AaeL_AAEL011587 60S ribosomal protein L27, Aedes aegypti

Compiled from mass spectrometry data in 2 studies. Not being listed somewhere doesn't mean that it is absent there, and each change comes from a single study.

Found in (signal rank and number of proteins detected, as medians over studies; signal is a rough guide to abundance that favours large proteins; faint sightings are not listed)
  larva	#150 of 860 (1 study)
  adult female	#200 of 450 (1 study)
  Aag-2 cells (Aedes aegypti with Chikungunya virus)	#410 of 1300 (1 study)
  Aag-2 cells	#510 of 1400 (1 study)